Saccharomyces cerevisiae SIP5, Protein SIP5

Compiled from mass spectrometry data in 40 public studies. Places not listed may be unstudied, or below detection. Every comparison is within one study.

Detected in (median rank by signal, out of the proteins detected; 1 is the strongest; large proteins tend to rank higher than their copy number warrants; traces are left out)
* cultured cells | rank 2000 of 3700 (32 studies, middle half 1500 to 2300)
* colonies | rank 1700 of 2500 (1 study)

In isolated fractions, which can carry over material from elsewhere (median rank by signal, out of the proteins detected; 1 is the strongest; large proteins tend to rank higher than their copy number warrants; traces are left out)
* cultured cells, 78,000 g pellet | rank 650 of 2800 (1 study)

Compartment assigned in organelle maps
* cytosol | yeast cells

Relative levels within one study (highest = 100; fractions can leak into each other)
* fractions of cultured cells: 30 kDa filter retentate 100
* fractions of cultured cells: 78,000 g pellet 100, 12,000 g pellet 40, cytosol 38, 24,000 g pellet 38, down to 1,000 g pellet 24

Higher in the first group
* tunicamycin (4 h) vs untreated — wild-type Saccharomyces cerevisiae cells grown in SCD medium — 2.4x (n=4)
* tunicamycin (4 h) vs untreated, in rpn4 deletion cells — wild-type Saccharomyces cerevisiae cells grown in SCD medium — 2.7x (n=4)
* 42 °C for 30 min vs 25 °C, control strain — Saccharomyces cerevisiae anchor-away strain cells — 2x (n=3)

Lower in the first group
* 42 °C for 60 min vs 25 °C, Hsf1-depleted Msn2/4-deleted cells — Saccharomyces cerevisiae cells — quantified only in Mutant soluble 25C (n=3)
* 2 h recovery vs YPE growth, wild type — Saccharomyces cerevisiae cells — 1.7x (n=3)

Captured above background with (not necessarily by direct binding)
* HA-PUB1 WT pull-down vs background control pull-down — anti-HA pull-downs from Saccharomyces cerevisiae cell lysates — 4.2x (n=5)

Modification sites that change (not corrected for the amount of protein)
* S182 phosphorylation (P40210): heat shock vs exponential growth, both untreated — Saccharomyces cerevisiae cells grown in SD medium — quantified only in exponential untreated (n=3)
* S410 phosphorylation (P40210): 8 days of starvation vs exponential growth, both untreated — Saccharomyces cerevisiae cells grown in SD medium — quantified only in day 8 untreated (n=3)
* S410 phosphorylation (P40210): nitrogen starvation vs exponential growth, wild type — Saccharomyces cerevisiae wild-type cells grown in synthetic dextrose complete medium — 2.5x lower (n=6)
* S428 phosphorylation (P40210): rapamycin for 1 h vs untreated, in npr1 deletion cells — Saccharomyces cerevisiae cells grown in synthetic dextrose complete medium — 2.8x higher (n=3)
* S428 phosphorylation (P40210): nitrogen starvation vs exponential growth, wild type — Saccharomyces cerevisiae wild-type cells grown in synthetic dextrose complete medium — 4.2x higher (n=6)
* S434 phosphorylation (P40210): 8 days of starvation vs exponential growth, both untreated — Saccharomyces cerevisiae cells grown in SD medium — quantified only in day 8 untreated (n=3)
* S434 phosphorylation (P40210): nitrogen starvation vs exponential growth, wild type — Saccharomyces cerevisiae wild-type cells grown in synthetic dextrose complete medium — 1.8x lower (n=6)
* S436 phosphorylation (P40210): starvation vs exponential growth — Saccharomyces cerevisiae BY4741 cells — 3.2x higher (n=2)
* S446 phosphorylation (P40210): nitrogen starvation vs exponential growth, wild type — Saccharomyces cerevisiae wild-type cells grown in synthetic dextrose complete medium — 9.2x higher (n=6)
* S450 phosphorylation (P40210): nitrogen starvation vs exponential growth, wild type — Saccharomyces cerevisiae wild-type cells grown in synthetic dextrose complete medium — 6.3x higher (n=6)
* S50 phosphorylation (P40210): nitrogen starvation vs exponential growth, wild type — Saccharomyces cerevisiae wild-type cells grown in synthetic dextrose complete medium — 1.6x lower (n=6)
* T183 phosphorylation (P40210): starvation vs exponential growth — Saccharomyces cerevisiae BY4741 cells — 5x lower (n=2)
* T433 phosphorylation (P40210): starvation vs exponential growth — Saccharomyces cerevisiae BY4741 cells — 5.5x higher (n=2)